Cd40lg, CD40 ligand, Mus musculus

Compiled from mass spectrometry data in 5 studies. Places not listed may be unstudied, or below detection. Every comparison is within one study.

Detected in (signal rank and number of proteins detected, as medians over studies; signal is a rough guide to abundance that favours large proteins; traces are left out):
T-cell blasts — no. 2000 of 4100 (1 study)
activated CD4+ T cells — no. 2700 of 4800 (1 study)
Th17 cells — no. 3400 of 6000 (1 study)

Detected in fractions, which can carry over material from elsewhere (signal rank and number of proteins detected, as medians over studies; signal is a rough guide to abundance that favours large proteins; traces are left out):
T-cell blasts, exosomes — no. 180 of 3100 (1 study)
T-cell blasts, T-cell immunological synaptosomes — no. 520 of 3300 (1 study)

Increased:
primary CD4+ T cells from mice transduced with an empty vector | CD3/CD28 activation for 24 h vs non-stimulated, empty vector | 4-fold (n=4)
primary CD4+ T cells from mice transduced with an empty vector | CD3/CD28 activation for 48 h vs non-stimulated, empty vector | 2.8-fold (n=4)
cytotoxic CD8+ T cells (CTL) generated in culture from P14 TCR-transgenic mouse lymphocytes | TCR restimulation (4 h) vs unstimulated | quantified only in TCR 4 h (n=3)

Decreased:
primary CD4+ T cells from mice transduced with a Foxk1 vector vs primary CD4+ T cells from mice transduced with an empty vector | FOXK1 overexpression vs empty vector, both activated with CD3/CD28 for 24 h | 1.6-fold (n=4)

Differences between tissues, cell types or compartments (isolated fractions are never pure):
Mus musculus T-cell blasts | TIS vs parental cell lysate | 14-fold higher (n=3)
Mus musculus T-cell blasts | exosomes vs parental cell lysate | 84-fold higher (n=3)